**Crk-like protein (Crkl) in Rattus norvegicus [Q5U2U2]**

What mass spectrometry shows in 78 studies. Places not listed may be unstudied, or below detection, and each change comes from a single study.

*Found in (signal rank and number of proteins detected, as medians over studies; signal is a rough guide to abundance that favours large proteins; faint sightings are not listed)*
heart primordium | rank 850 of 7200 (1 study)
spleen | rank 520 of 2600 (1 study)
primitive heart tube | rank 1000 of 7100 (1 study)
RCS cells | rank 720 of 3400 (1 study)
cerebellar white matter | rank 890 of 4900 (1 study)
cultured neuronal cells | rank 1000 of 6300 (1 study)
cerebellum molecular layer | rank 940 of 5100 (1 study)
heart ventricle | rank 670 of 2100 (1 study)
neurointermediate lobe of pituitary | rank 1300 of 7400 (2 studies, 1100 to 1500)
oligodendrocyte precursor cells | rank 930 of 3400 (1 study)
astrocytes | rank 1000 of 3700 (1 study)
frontal cortex | rank 1400 of 5800 (2 studies)
visual cortex | rank 820 of 1900 (1 study)
muscle | rank 720 of 1400 (1 study)
spinal cord | rank 1400 of 5500 (4 studies, 1200 to 1500)
trigeminal ganglion | rank 1400 of 4800 (1 study)
lung | rank 1500 of 5100 (3 studies, 720 to 1500)
skeletal muscle | rank 1100 of 2600 (2 studies, 660 to 1500)
heart | rank 1400 of 4100 (10 studies, middle half 980 to 1700)
cortical neurons | rank 1500 of 4700 (1 study)
medial amygdala | rank 1500 of 4500 (1 study)
INS-1E cells | rank 2300 of 10000 (1 study)
NR8383 cells | rank 1900 of 6000 (1 study)
prostate | rank 1500 of 3900 (1 study)
left atrium | rank 1900 of 5600 (1 study)
right atrium | rank 1900 of 5700 (1 study)
left ventricle | rank 1900 of 5400 (1 study)
hippocampus | rank 1800 of 4800 (7 studies, 1500 to 3600)
INS-1 832/13 cells | rank 1500 of 3200 (1 study)
thymus | rank 1600 of 3800 (1 study)
kidney | rank 1600 of 4000 (6 studies, 990 to 3200)
brain | rank 1500 of 3200 (7 studies, 920 to 2400)
right ventricle | rank 1900 of 5300 (1 study)
INS-1 cells | rank 1900 of 5000 (1 study)
PC12 cells | rank 1600 of 3600 (3 studies, 550 to 1600)
ovary | rank 1400 of 2400 (1 study)
glomerulus | rank 2200 of 6200 (1 study)
lateral septum | rank 1700 of 3800 (1 study)
cardiomyocytes | rank 1800 of 4000 (3 studies, 1700 to 2000)
Sertoli cells | rank 1900 of 4400 (1 study)
testis | rank 1700 of 3000 (4 studies, 1300 to 2500)
heart left ventricle | rank 1800 of 3300 (4 studies, 1100 to 2000)
atrial cardiomyocytes | rank 2000 of 4400 (1 study)
bone marrow mesenchymal stromal cells | rank 2700 of 7300 (1 study)
submandibular gland | rank 2200 of 4700 (1 study)
kidney tubules | rank 2500 of 5900 (1 study)
neocortex | rank 1900 of 3300 (1 study)
liver | rank 2000 of 3500 (9 studies, middle half 1300 to 2400)
medial prefrontal cortex | rank 2300 of 4500 (1 study)
cerebral cortex | rank 2200 of 3900 (1 study)
spermatids | rank 2400 of 4200 (1 study)
spermatocytes | rank 2400 of 4300 (1 study)
nucleus accumbens | rank 3000 of 5900 (2 studies, 2000 to 3900)

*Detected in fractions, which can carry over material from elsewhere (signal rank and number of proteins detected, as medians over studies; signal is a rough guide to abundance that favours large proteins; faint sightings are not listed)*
INS-1E cells, cytoplasm | rank 1000 of 6800 (1 study)
hippocampus, synaptoneurosomes | rank 1100 of 3800 (1 study)
frontal cortex, synaptosomes | rank 1700 of 6700 (1 study)

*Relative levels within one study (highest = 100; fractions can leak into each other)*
spleen 100, heart 94, skeletal muscle 76, lung 72, down to testis 31
fractions of INS-1E cells: cytoplasm 100, whole 28, nucleus 2, membranes 2

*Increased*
3 days of differentiation vs undifferentiated myoblasts — membrane-enriched fraction of rat L6 myoblast cell line differentiated into myotubes — 1.4× (n=3)
7-day myotubes vs undifferentiated myoblasts — membrane-enriched fraction of rat L6 myoblast cell line differentiated into myotubes — 1.7× (n=3)

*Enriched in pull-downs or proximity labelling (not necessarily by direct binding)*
AKAP2 immunoprecipitation vs control IgG — anti-AKAP2 immunoprecipitations from primary rat cardiac fibroblasts — quantified only in AKAP2 IP (n=3)

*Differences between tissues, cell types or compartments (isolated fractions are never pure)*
cardiac fibroblasts vs cardiomyocytes — Rattus norvegicus — 1.6× lower (n=3)
cytoplasm vs total lysate — Rattus norvegicus INS-1E cells — 2.7× higher (n=3)
membrane fraction vs total lysate — Rattus norvegicus INS-1E cells — 16× lower (n=3)
nucleus vs total lysate — Rattus norvegicus INS-1E cells — 13× lower (n=3)
kidney vs liver — Rattus norvegicus — quantified only in kidney (n=3)
skeletal muscle vs liver, both fresh frozen — Rattus norvegicus — 2.3× higher (n=4)
leg muscle vs kidney — Rattus norvegicus — 1.5× higher (n=4)